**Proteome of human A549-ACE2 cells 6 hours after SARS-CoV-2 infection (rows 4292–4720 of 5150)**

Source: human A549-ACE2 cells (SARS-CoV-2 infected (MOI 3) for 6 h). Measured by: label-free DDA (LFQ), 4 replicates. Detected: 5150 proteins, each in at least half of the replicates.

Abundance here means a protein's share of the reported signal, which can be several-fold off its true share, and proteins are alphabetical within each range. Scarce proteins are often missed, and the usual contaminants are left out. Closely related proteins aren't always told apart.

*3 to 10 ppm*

| Gene | Name |
| --- | --- |
| AAK1 | AP2-associated protein kinase 1 |
| ABCC4 | ATP-binding cassette sub-family C member 4 |
| ACP2 | Lysosomal acid phosphatase |
| ACSL1 | Long-chain-fatty-acid--CoA ligase 1 |
| ACY1 | Aminoacylase-1 |
| ALAD | Delta-aminolevulinic acid dehydratase |
| ARID3B | AT-rich interactive domain-containing protein 3B |
| ATF7IP | Activating transcription factor 7-interacting protein 1 |
| ATPAF2 | ATP synthase mitochondrial F1 complex assembly factor 2 |
| B3GAT3 | Galactosylgalactosylxylosylprotein 3-beta-glucuronosyltransferase 3 |
| BAK1 | Bcl-2 homologous antagonist/killer |
| BCAR1 | Breast cancer anti-estrogen resistance protein 1 |
| BCL10 | B-cell lymphoma/leukemia 10 |
| BLOC1S5 | Biogenesis of lysosome-related organelles complex 1 subunit 5 |
| BORCS6 | BLOC-1-related complex subunit 6 |
| BUD13 | BUD13 homolog |
| C19orf25 | UPF0449 protein C19orf25 |
| C1orf174 | UPF0688 protein C1orf174 |
| CAND2 | Cullin-associated NEDD8-dissociated protein 2 |
| CANT1 | Soluble calcium-activated nucleotidase 1 |
| CCNDBP1 | Cyclin-D1-binding protein 1 |
| CCNH | Cyclin-H |
| CD109 | CD109 antigen |
| CDCA5 | Sororin |
| CENPB | Major centromere autoantigen B |
| CETN3 | Centrin-3 |
| CHDH | Choline dehydrogenase, mitochondrial |
| CHML | Rab proteins geranylgeranyltransferase component A 2 |
| CLASRP | CLK4-associating serine/arginine rich protein |
| CLN5 | Bis(monoacylglycero)phosphate synthase CLN5 |
| CNNM3 | Metal transporter CNNM3 |
| CNOT7 | CCR4-NOT transcription complex subunit 7 |
| CNOT8 | CCR4-NOT transcription complex subunit 8 |
| CNPY4 | Protein canopy homolog 4 |
| COG3 | Conserved oligomeric Golgi complex subunit 3 |
| COMMD10 | COMM domain-containing protein 10 |
| COMMD6 | COMM domain-containing protein 6 |
| COMMD7 | COMM domain-containing protein 7 |
| COPRS | Coordinator of PRMT5 and differentiation stimulator |
| COX19 | Cytochrome c oxidase assembly protein COX19 |
| CRCP | DNA-directed RNA polymerase III subunit RPC9 |
| CTTNBP2NL | CTTNBP2 N-terminal-like protein |
| CYB561D2 | Transmembrane reductase CYB561D2 |
| DCBLD2 | Discoidin, CUB and LCCL domain-containing protein 2 |
| DCP1B | mRNA-decapping enzyme 1B |
| DCTD | Deoxycytidylate deaminase |
| DENND10/DENND10P1 | DENN domain-containing protein 10 |
| DHTKD1 | 2-oxoadipate dehydrogenase complex component E1 |
| DLG3 | Disks large homolog 3 |
| DNAAF10 | Dynein axonemal assembly factor 10 |
| DNAAF2 | Protein kintoun |
| DPH2 | 2-(3-amino-3-carboxypropyl)histidine synthase subunit 2 |
| DPYSL3 | Dihydropyrimidinase-related protein 3 |
| DST | Dystonin |
| EHBP1 | EH domain-binding protein 1 |
| ELMO2 | Engulfment and cell motility protein 2 |
| EML1 | Echinoderm microtubule-associated protein-like 1 |
| EPDR1 | Mammalian ependymin-related protein 1 |
| EPS8 | Epidermal growth factor receptor kinase substrate 8 |
| ERCC1 | DNA excision repair protein ERCC-1 |
| ERCC4 | DNA repair endonuclease XPF |
| F8A1 | 40-kDa huntingtin-associated protein |
| FBXO30 | F-box only protein 30 |
| FCHO2 | F-BAR domain only protein 2 |
| FNBP1L | Formin-binding protein 1-like |
| FNIP2 | Folliculin-interacting protein 2 |
| FPGT | Fucose-1-phosphate guanylyltransferase |
| FUNDC2 | FUN14 domain-containing protein 2 |
| GAN | Gigaxonin |
| GGT1/GGT2P/GGT3P | Glutathione hydrolase 1 proenzyme |
| GNAQ | Guanine nucleotide-binding protein G(q) subunit alpha |
| GNB4 | Guanine nucleotide-binding protein subunit beta-4 |
| GOLGA7 | Golgin subfamily A member 7 |
| GPR107 | Protein GPR107 |
| GPRC5A | Retinoic acid-induced protein 3 |
| GRN | Progranulin |
| HAUS2 | HAUS augmin-like complex subunit 2 |
| HAUS5 | HAUS augmin-like complex subunit 5 |
| HECTD4 | Probable E3 ubiquitin-protein ligase HECTD4 |
| HLA-B | HLA class I histocompatibility antigen, B alpha chain |
| HMGCL | Hydroxymethylglutaryl-CoA lyase, mitochondrial |
| HSPA12A | Heat shock 70 kDa protein 12A |
| IFRD2 | Interferon-related developmental regulator 2 |
| IKBKB | Inhibitor of nuclear factor kappa-B kinase subunit beta |
| INTS6 | Integrator complex subunit 6 |
| IRF2BPL | Probable E3 ubiquitin-protein ligase IRF2BPL |
| ITCH | E3 ubiquitin-protein ligase Itchy homolog |
| ITGA6 | Integrin alpha-6 |
| IVNS1ABP | Influenza virus NS1A-binding protein |
| JAM3 | Junctional adhesion molecule C |
| JMJD4 | 2-oxoglutarate and iron-dependent oxygenase JMJD4 |
| KCT2 | Keratinocyte-associated transmembrane protein 2 |
| KDELR1 | ER lumen protein-retaining receptor 1 |
| KDSR | 3-ketodihydrosphingosine reductase |
| KEAP1 | Kelch-like ECH-associated protein 1 |
| KIF14 | Kinesin-like protein KIF14 |
| LACTB | Serine beta-lactamase-like protein LACTB, mitochondrial |
| LPGAT1 | Acyl-CoA:lysophosphatidylglycerol acyltransferase 1 |
| LRRC57 | Leucine-rich repeat-containing protein 57 |
| LSR | Lipolysis-stimulated lipoprotein receptor |
| MAPKAPK3 | MAP kinase-activated protein kinase 3 |
| MARK3 | MAP/microtubule affinity-regulating kinase 3 |
| MARS2 | Methionine--tRNA ligase, mitochondrial |
| MED21 | Mediator of RNA polymerase II transcription subunit 21 |
| METTL14 | N(6)-adenosine-methyltransferase non-catalytic subunit METTL14 |
| MIB1 | E3 ubiquitin-protein ligase MIB1 |
| MINDY4 | Probable ubiquitin carboxyl-terminal hydrolase MINDY-4 |
| MOSPD2 | Motile sperm domain-containing protein 2 |
| MRGBP | MRG/MORF4L-binding protein |
| MT-CO3 | Cytochrome c oxidase subunit 3 |
| MT-ND1 | NADH-ubiquinone oxidoreductase chain 1 |
| MTERF3 | Transcription termination factor 3, mitochondrial |
| MTF2 | Metal-response element-binding transcription factor 2 |
| MTIF3 | Translation initiation factor IF-3, mitochondrial |
| MTM1 | Myotubularin |
| MYO1D | Unconventional myosin-Id |
| NCOR2 | Nuclear receptor corepressor 2 |
| NDRG2 | Protein NDRG2 |
| NDUFB8 | NADH dehydrogenase [ubiquinone] 1 beta subcomplex subunit 8, mitochondrial |
| NEDD4 | E3 ubiquitin-protein ligase NEDD4 |
| NFATC2IP | NFATC2-interacting protein |
| NFYB | Nuclear transcription factor Y subunit beta |
| NRBF2 | Nuclear receptor-binding factor 2 |
| NSMCE4A | Non-structural maintenance of chromosomes element 4 homolog A |
| NSUN4 | 5-cytosine rRNA methyltransferase NSUN4 |
| PALS1 | Protein PALS1 |
| PDK3 | [Pyruvate dehydrogenase (acetyl-transferring)] kinase isozyme 3, mitochondrial |
| PEX11B | Peroxisomal membrane protein 11B |
| PHF14 | PHD finger protein 14 |
| PHF23 | PHD finger protein 23 |
| PIP4P1 | Type 1 phosphatidylinositol 4,5-bisphosphate 4-phosphatase |
| PKP2 | Plakophilin-2 |
| PLA2G4A | Cytosolic phospholipase A2 |
| PLBD2 | Putative phospholipase B-like 2 |
| PPCDC | Phosphopantothenoylcysteine decarboxylase |
| PSEN1 | Presenilin-1 |
| PTPN12 | Tyrosine-protein phosphatase non-receptor type 12 |
| QSOX1 | Sulfhydryl oxidase 1 |
| RAB12 | Ras-related protein Rab-12 |
| RAB3D | Ras-related protein Rab-3D |
| RABGEF1 | Rab5 GDP/GTP exchange factor |
| RASAL2 | Ras GTPase-activating protein nGAP |
| RBIS | Ribosomal biogenesis factor |
| RBM45 | RNA-binding protein 45 |
| RBM7 | RNA-binding protein 7 |
| RDH10 | Retinol dehydrogenase 10 |
| RETREG3 | Reticulophagy regulator 3 |
| RNASET2 | Ribonuclease T2 |
| RNF123 | E3 ubiquitin-protein ligase RNF123 |
| RNF220 | E3 ubiquitin-protein ligase RNF220 |
| RPUSD3 | Mitochondrial mRNA pseudouridine synthase RPUSD3 |
| S100A3 | Protein S100-A3 |
| SAMD1 | Sterile alpha motif domain-containing protein 1 |
| SAP130 | Histone deacetylase complex subunit SAP130 |
| SDHD | Succinate dehydrogenase [ubiquinone] cytochrome b small subunit, mitochondrial |
| SDR39U1 | Epimerase family protein SDR39U1 |
| SDSL | Serine dehydratase-like |
| SEC11C | Signal peptidase complex catalytic subunit SEC11C |
| SENP7 | Sentrin-specific protease 7 |
| SETDB1 | Histone-lysine N-methyltransferase SETDB1 |
| SH3BP1 | SH3 domain-binding protein 1 |
| SLC19A1 | Reduced folate transporter |
| SLC25A12 | Electrogenic aspartate/glutamate antiporter SLC25A12, mitochondrial |
| SLC25A17 | Peroxisomal membrane protein PMP34 |
| SMAD3 | Mothers against decapentaplegic homolog 3 |
| SMAP2 | Stromal membrane-associated protein 2 |
| SMG7 | Nonsense-mediated mRNA decay factor SMG7 |
| SMIM12 | Small integral membrane protein 12 |
| SOX9 | Transcription factor SOX-9 |
| SPG11 | Spatacsin |
| STK3 | Serine/threonine-protein kinase 3 |
| STK38 | Serine/threonine-protein kinase 38 |
| STX17 | Syntaxin-17 |
| STX3 | Syntaxin-3 |
| SUDS3 | Sin3 histone deacetylase corepressor complex component SDS3 |
| SUN1 | SUN domain-containing protein 1 |
| TACC1 | Transforming acidic coiled-coil-containing protein 1 |
| TADA1 | Transcriptional adapter 1 |
| TAF7 | Transcription initiation factor TFIID subunit 7 |
| TBC1D24 | TBC1 domain family member 24 |
| TBP/TBPL2 | TATA-box-binding protein |
| THADA | tRNA (32-2'-O)-methyltransferase regulator THADA |
| TMEM38B | Trimeric intracellular cation channel type B |
| TOPBP1 | DNA topoisomerase 2-binding protein 1 |
| TP53I11 | Tumor protein p53-inducible protein 11 |
| TRABD | TraB domain-containing protein |
| TRAPPC1 | Trafficking protein particle complex subunit 1 |
| TRIM27 | Zinc finger protein RFP |
| TRMT11 | tRNA (guanine(10)-N(2))-methyltransferase TRMT11 |
| TSC22D1 | TSC22 domain family protein 1 |
| TSEN54 | tRNA-splicing endonuclease subunit Sen54 |
| TTC33 | Tetratricopeptide repeat protein 33 |
| TUBGCP3 | Gamma-tubulin complex component 3 |
| UBE2E3 | Ubiquitin-conjugating enzyme E2 E3 |
| USF1 | Upstream stimulatory factor 1 |
| USP13 | Ubiquitin carboxyl-terminal hydrolase 13 |
| VEZF1 | Vascular endothelial zinc finger 1 |
| VKORC1 | Vitamin K epoxide reductase complex subunit 1 |
| VPS18 | Vacuolar protein sorting-associated protein 18 homolog |
| VPS36 | Vacuolar protein-sorting-associated protein 36 |
| VPS37A | Vacuolar protein sorting-associated protein 37A |
| VTI1A | Vesicle transport through interaction with t-SNAREs homolog 1A |
| WBP4 | WW domain-binding protein 4 |
| WDCP | WD repeat and coiled-coil-containing protein |
| WDR45B | WD repeat domain phosphoinositide-interacting protein 3 |
| WDR89 | WD repeat-containing protein 89 |
| WIPI2 | WD repeat domain phosphoinositide-interacting protein 2 |
| XPC | DNA repair protein complementing XP-C cells |
| XRN1 | 5'-3' exoribonuclease 1 |
| ZBTB8OS | Protein archease |
| ZC3H7B | Zinc finger CCCH domain-containing protein 7B |
| ZGPAT | Zinc finger CCCH-type with G patch domain-containing protein |
| ZIC2 | Zinc finger protein ZIC 2 |
| ZMYND8 | MYND-type zinc finger-containing chromatin reader ZMYND8 |
| ZNF280C | Zinc finger protein 280C |
| ZNF512B | Zinc finger protein 512B |
| ZNF768 | Zinc finger protein 768 |
| ZNF787 | Zinc finger protein 787 |

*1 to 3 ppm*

| Gene name | Description | Organism |
| --- | --- | --- |
| 6 | ORF6 protein | Severe acute respiratory syndrome coronavirus 2 |
| ABR | Active breakpoint cluster region-related protein | Homo sapiens |
| ACP6 | Lysophosphatidic acid phosphatase type 6 | Homo sapiens |
| ACSF2 | Medium-chain acyl-CoA ligase ACSF2, mitochondrial | Homo sapiens |
| ADO | 2-aminoethanethiol dioxygenase | Homo sapiens |
| AGAP3 | Arf-GAP with GTPase, ANK repeat and PH domain-containing protein 3 | Homo sapiens |
| AKT1 | RAC-alpha serine/threonine-protein kinase | Homo sapiens |
| AKTIP | AKT-interacting protein | Homo sapiens |
| ALG2 | Alpha-1,3/1,6-mannosyltransferase ALG2 | Homo sapiens |
| AMFR | E3 ubiquitin-protein ligase AMFR | Homo sapiens |
| ANAPC16 | Anaphase-promoting complex subunit 16 | Homo sapiens |
| ANKRD54 | Ankyrin repeat domain-containing protein 54 | Homo sapiens |
| ANO10 | Anoctamin-10 | Homo sapiens |
| ARFGEF2 | Brefeldin A-inhibited guanine nucleotide-exchange protein 2 | Homo sapiens |
| ARL15 | ADP-ribosylation factor-like protein 15 | Homo sapiens |
| ARMC9 | LisH domain-containing protein ARMC9 | Homo sapiens |
| ASCC1 | Activating signal cointegrator 1 complex subunit 1 | Homo sapiens |
| ATP11C | Phospholipid-transporting ATPase IG | Homo sapiens |
| ATR | Serine/threonine-protein kinase ATR | Homo sapiens |
| ATXN3 | Ataxin-3 | Homo sapiens |
| BCAP29 | B-cell receptor-associated protein 29 | Homo sapiens |
| BLOC1S4 | Biogenesis of lysosome-related organelles complex 1 subunit 4 | Homo sapiens |
| BOLA3 | BolA-like protein 3 | Homo sapiens |
| BPGM | Bisphosphoglycerate mutase | Homo sapiens |
| BRD1 | Bromodomain-containing protein 1 | Homo sapiens |
| BRPF1 | Peregrin | Homo sapiens |
| BUB1 | Mitotic checkpoint serine/threonine-protein kinase BUB1 | Homo sapiens |
| C1orf198 | Uncharacterized protein C1orf198 | Homo sapiens |
| CC2D1B | Coiled-coil and C2 domain-containing protein 1B | Homo sapiens |
| CCNB2 | G2/mitotic-specific cyclin-B2 | Homo sapiens |
| CDC7 | Cell division cycle 7-related protein kinase | Homo sapiens |
| CHD3 | Chromodomain-helicase-DNA-binding protein 3 | Homo sapiens |
| CHKA | Choline kinase alpha | Homo sapiens |
| CHMP1B | Charged multivesicular body protein 1b | Homo sapiens |
| CIAO2A | Cytosolic iron-sulfur assembly component 2A | Homo sapiens |
| CMTM6 | CKLF-like MARVEL transmembrane domain-containing protein 6 | Homo sapiens |
| CNOT6 | CCR4-NOT transcription complex subunit 6 | Homo sapiens |
| COL6A1 | Collagen alpha-1(VI) chain | Homo sapiens |
| CSNK1G2/CSNK1G3 | Casein kinase I isoform gamma-2 | Homo sapiens |
| CTDP1 | RNA polymerase II subunit A C-terminal domain phosphatase | Homo sapiens |
| CTU1 | Cytoplasmic tRNA 2-thiolation protein 1 | Homo sapiens |
| CUEDC2 | CUE domain-containing protein 2 | Homo sapiens |
| CXXC1 | CXXC-type zinc finger protein 1 | Homo sapiens |
| CYP20A1 | Cytochrome P450 20A1 | Homo sapiens |
| DDX11L8/DDX11 | Putative ATP-dependent DNA helicase DDX11-like protein 8 | Homo sapiens |
| DESI1 | Desumoylating isopeptidase 1 | Homo sapiens |
| DESI2 | Deubiquitinase DESI2 | Homo sapiens |
| DHRS3 | Short-chain dehydrogenase/reductase 3 | Homo sapiens |
| DHX34 | Probable ATP-dependent RNA helicase DHX34 | Homo sapiens |
| DNAJB4 | DnaJ homolog subfamily B member 4 | Homo sapiens |
| DPAGT1 | UDP-N-acetylglucosamine--dolichyl-phosphate N-acetylglucosaminephosphotransferase | Homo sapiens |
| DUSP9 | Dual specificity protein phosphatase 9 | Homo sapiens |
| EFNB1 | Ephrin-B1 | Homo sapiens |
| EHMT2 | Histone-lysine N-methyltransferase EHMT2 | Homo sapiens |
| ELAVL2/ELAVL4 | ELAV-like protein 2 | Homo sapiens |
| ELP6 | Elongator complex protein 6 | Homo sapiens |
| EPHA2 | Ephrin type-A receptor 2 | Homo sapiens |
| FAM120B | Constitutive coactivator of peroxisome proliferator-activated receptor gamma | Homo sapiens |
| FAM20B | Glycosaminoglycan xylosylkinase | Homo sapiens |
| FCF1 | rRNA-processing protein FCF1 homolog | Homo sapiens |
| FDX2 | Ferredoxin-2, mitochondrial | Homo sapiens |
| FHIP2A | FHF complex subunit HOOK interacting protein 2A | Homo sapiens |
| FHL2 | Four and a half LIM domains protein 2 | Homo sapiens |
| FLVCR1 | Choline/ethanolamine transporter FLVCR1 | Homo sapiens |
| FUCA1 | Tissue alpha-L-fucosidase | Homo sapiens |
| GALNS | N-acetylgalactosamine-6-sulfatase | Homo sapiens |
| GDPGP1 | GDP-D-glucose phosphorylase 1 | Homo sapiens |
| GEMIN7 | Gem-associated protein 7 | Homo sapiens |
| GEMIN8 | Gem-associated protein 8 | Homo sapiens |
| GFM2 | Ribosome-releasing factor 2, mitochondrial | Homo sapiens |
| GK/GK3 | Glycerol kinase | Homo sapiens |
| GMEB1 | Glucocorticoid modulatory element-binding protein 1 | Homo sapiens |
| GOLM2 | Protein GOLM2 | Homo sapiens |
| GPAT4 | Glycerol-3-phosphate acyltransferase 4 | Homo sapiens |
| GPC1 | Glypican-1 | Homo sapiens |
| GRK6 | G protein-coupled receptor kinase 6 | Homo sapiens |
| HOXA5 | Homeobox protein Hox-A5 | Homo sapiens |
| HOXD13 | Homeobox protein Hox-D13 | Homo sapiens |
| HPS6 | BLOC-2 complex member HPS6 | Homo sapiens |
| HSD17B7 | 3-keto-steroid reductase/17-beta-hydroxysteroid dehydrogenase 7 | Homo sapiens |
| IER3IP1 | Immediate early response 3-interacting protein 1 | Homo sapiens |
| IFIT5 | Interferon-induced protein with tetratricopeptide repeats 5 | Homo sapiens |
| INA | Alpha-internexin | Homo sapiens |
| ING5 | Inhibitor of growth protein 5 | Homo sapiens |
| INPPL1 | Phosphatidylinositol 3,4,5-trisphosphate 5-phosphatase 2 | Homo sapiens |
| INTS11 | Integrator complex subunit 11 | Homo sapiens |
| IQCB1 | IQ calmodulin-binding motif-containing protein 1 | Homo sapiens |
| ITGA2 | Integrin alpha-2 | Homo sapiens |
| KATNA1 | Katanin p60 ATPase-containing subunit A1 | Homo sapiens |
| KDM5A | Lysine-specific demethylase 5A | Homo sapiens |
| KIF1C | Kinesin-like protein KIF1C | Homo sapiens |
| L1RE1 | LINE-1 retrotransposable element ORF1 protein | Homo sapiens |
| LIN9 | Protein lin-9 homolog | Homo sapiens |
| LRCH2 | Leucine-rich repeat and calponin homology domain-containing protein 2 | Homo sapiens |
| LRRC1 | Leucine-rich repeat-containing protein 1 | Homo sapiens |
| MAD2L1BP | MAD2L1-binding protein | Homo sapiens |
| MAN1A2 | Mannosyl-oligosaccharide 1,2-alpha-mannosidase IB | Homo sapiens |
| MAN2A1 | Alpha-mannosidase 2 | Homo sapiens |
| MAP3K20 | Mitogen-activated protein kinase kinase kinase 20 | Homo sapiens |
| MAP4K5 | Mitogen-activated protein kinase kinase kinase kinase 5 | Homo sapiens |
| MED22 | Mediator of RNA polymerase II transcription subunit 22 | Homo sapiens |
| MGA | MAX gene-associated protein | Homo sapiens |
| MIEF1 | Mitochondrial dynamics protein MIEF1 | Homo sapiens |
| MMACHC | Cyanocobalamin reductase / alkylcobalamin dealkylase | Homo sapiens |
| MTG1 | Mitochondrial ribosome-associated GTPase 1 | Homo sapiens |
| NCR3LG1 | Natural cytotoxicity triggering receptor 3 ligand 1 | Homo sapiens |
| NDE1 | Nuclear distribution protein nudE homolog 1 | Homo sapiens |
| NEK3 | Serine/threonine-protein kinase Nek3 | Homo sapiens |
| NEPRO | Nucleolus and neural progenitor protein | Homo sapiens |
| NFX1 | Transcriptional repressor NF-X1 | Homo sapiens |
| NME6 | Nucleoside diphosphate kinase 6 | Homo sapiens |
| NUDT16L1 | Tudor-interacting repair regulator protein | Homo sapiens |
| NUP42 | Nucleoporin NUP42 | Homo sapiens |
| OARD1 | ADP-ribose glycohydrolase OARD1 | Homo sapiens |
| OBI1 | ORC ubiquitin ligase 1 | Homo sapiens |
| OPA3 | Optic atrophy 3 protein | Homo sapiens |
| PANK2 | Pantothenate kinase 2, mitochondrial | Homo sapiens |
| PAXIP1 | PAX-interacting protein 1 | Homo sapiens |
| PBX1 | Pre-B-cell leukemia transcription factor 1 | Homo sapiens |
| PDLIM3 | PDZ and LIM domain protein 3 | Homo sapiens |
| PHKB | Phosphorylase b kinase regulatory subunit beta | Homo sapiens |
| PIK3C3 | Phosphatidylinositol 3-kinase catalytic subunit type 3 | Homo sapiens |
| PISD | Phosphatidylserine decarboxylase proenzyme, mitochondrial | Homo sapiens |
| POLR2F | DNA-directed RNA polymerases I, II, and III subunit RPABC2 | Homo sapiens |
| POLR3K | DNA-directed RNA polymerase III subunit RPC10 | Homo sapiens |
| PPOX | Protoporphyrinogen oxidase | Homo sapiens |
| PRCP | Lysosomal Pro-X carboxypeptidase | Homo sapiens |
| PRKCA | Protein kinase C alpha type | Homo sapiens |
| PROCR | Endothelial protein C receptor | Homo sapiens |
| PTGFRN | Prostaglandin F2 receptor negative regulator | Homo sapiens |
| PTPN2 | Tyrosine-protein phosphatase non-receptor type 2 | Homo sapiens |
| PUDP | Pseudouridine-5'-phosphatase | Homo sapiens |
| PXMP2 | Peroxisomal membrane protein 2 | Homo sapiens |
| QPRT | Nicotinate-nucleotide pyrophosphorylase [carboxylating] | Homo sapiens |
| R3HDM1 | R3H domain-containing protein 1 | Homo sapiens |
| RAB33B | Ras-related protein Rab-33B | Homo sapiens |
| RAB8B | Ras-related protein Rab-8B | Homo sapiens |
| RABEP2 | Rab GTPase-binding effector protein 2 | Homo sapiens |
| RAD1 | Cell cycle checkpoint protein RAD1 | Homo sapiens |
| RAD51 | DNA repair protein RAD51 homolog 1 | Homo sapiens |
| RAD51C | DNA repair protein RAD51 homolog 3 | Homo sapiens |
| RALBP1 | RalA-binding protein 1 | Homo sapiens |
| RB1 | Retinoblastoma-associated protein | Homo sapiens |
| RBMS2 | RNA-binding motif, single-stranded-interacting protein 2 | Homo sapiens |
| RBMXL1 | RNA binding motif protein, X-linked-like-1 | Homo sapiens |
| RNASEH1 | Ribonuclease H1 | Homo sapiens |
| RNF14 | E3 ubiquitin-protein ligase RNF14 | Homo sapiens |
| SELENOS | Selenoprotein S | Homo sapiens |
| SETD2 | Histone-lysine N-methyltransferase SETD2 | Homo sapiens |
| SGF29 | SAGA-associated factor 29 | Homo sapiens |
| SH2D4A | SH2 domain-containing protein 4A | Homo sapiens |
| SIL1 | Nucleotide exchange factor SIL1 | Homo sapiens |
| SIRT2 | NAD-dependent protein deacetylase sirtuin-2 | Homo sapiens |
| SIX1 | Homeobox protein SIX1 | Homo sapiens |
| SKA1 | SKA complex subunit 1 | Homo sapiens |
| SLC1A3 | Excitatory amino acid transporter 1 | Homo sapiens |
| SLC20A1 | Sodium-dependent phosphate transporter 1 | Homo sapiens |
| SLC37A4 | Glucose-6-phosphate exchanger SLC37A4 | Homo sapiens |
| SLC38A1 | Sodium-coupled neutral amino acid symporter 1 | Homo sapiens |
| SLIT1 | Slit homolog 1 protein | Homo sapiens |
| SMIM20 | Small integral membrane protein 20 | Homo sapiens |
| SMYD3 | Histone-lysine N-methyltransferase SMYD3 | Homo sapiens |
| SNIP1 | Smad nuclear-interacting protein 1 | Homo sapiens |
| SNUPN | Snurportin-1 | Homo sapiens |
| SNX15 | Sorting nexin-15 | Homo sapiens |
| SNX8 | Sorting nexin-8 | Homo sapiens |
| SP3 | Transcription factor Sp3 | Homo sapiens |
| SPAST | Spastin | Homo sapiens |
| SPPL2A | Signal peptide peptidase-like 2A | Homo sapiens |
| STK25 | Serine/threonine-protein kinase 25 | Homo sapiens |
| STK38L | Serine/threonine-protein kinase 38-like | Homo sapiens |
| STX10 | Syntaxin-10 | Homo sapiens |
| SUOX | Sulfite oxidase, mitochondrial | Homo sapiens |
| SUPT4H1 | Transcription elongation factor SPT4 | Homo sapiens |
| SUPT7L | STAGA complex 65 subunit gamma | Homo sapiens |
| SYS1 | Protein SYS1 homolog | Homo sapiens |
| TADA3 | Transcriptional adapter 3 | Homo sapiens |
| TAF12 | Transcription initiation factor TFIID subunit 12 | Homo sapiens |
| TAF6 | Transcription initiation factor TFIID subunit 6 | Homo sapiens |
| TAOK2 | Serine/threonine-protein kinase TAO2 | Homo sapiens |
| TARBP1 | tRNA (guanosine(18)-2'-O)-methyltransferase TARBP1 | Homo sapiens |
| TATDN3 | Deoxyribonuclease TATDN3 | Homo sapiens |
| TBC1D22A | TBC1 domain family member 22A | Homo sapiens |
| TCF3 | Transcription factor E2-alpha | Homo sapiens |
| TFAP4 | Transcription factor AP-4 | Homo sapiens |
| THAP11 | THAP domain-containing protein 11 | Homo sapiens |
| THAP12 | 52 kDa repressor of the inhibitor of the protein kinase | Homo sapiens |
| TIMM29 | Mitochondrial import inner membrane translocase subunit Tim29 | Homo sapiens |
| TMEM115 | Transmembrane protein 115 | Homo sapiens |
| TMEM177 | Transmembrane protein 177 | Homo sapiens |
| TMEM70 | Transmembrane protein 70, mitochondrial | Homo sapiens |
| TMX4 | Thioredoxin-related transmembrane protein 4 | Homo sapiens |
| TONSL | Tonsoku-like protein | Homo sapiens |
| TRMU | Mitochondrial tRNA-specific 2-thiouridylase 1 | Homo sapiens |
| TSEN2 | tRNA-splicing endonuclease subunit Sen2 | Homo sapiens |
| TTI2 | TELO2-interacting protein 2 | Homo sapiens |
| UCKL1 | Uridine-cytidine kinase-like 1 | Homo sapiens |
| UIMC1 | BRCA1-A complex subunit RAP80 | Homo sapiens |
| UNK | RING finger protein unkempt homolog | Homo sapiens |
| URGCP | Up-regulator of cell proliferation | Homo sapiens |
| VPS50 | Syndetin | Homo sapiens |
| WDR91 | WD repeat-containing protein 91 | Homo sapiens |
| YEATS2 | YEATS domain-containing protein 2 | Homo sapiens |
| YIF1A | Protein YIF1A | Homo sapiens |
| ZBTB33 | Transcriptional regulator Kaiso | Homo sapiens |
| ZFAND1 | AN1-type zinc finger protein 1 | Homo sapiens |
| ZNF148 | Zinc finger protein 148 | Homo sapiens |
| ZNHIT3 | Zinc finger HIT domain-containing protein 3 | Homo sapiens |
| ZWILCH | Protein zwilch homolog | Homo sapiens |
| ZYG11B | Protein zyg-11 homolog B | Homo sapiens |
| ZZEF1 | Zinc finger ZZ-type and EF-hand domain-containing protein 1 | Homo sapiens |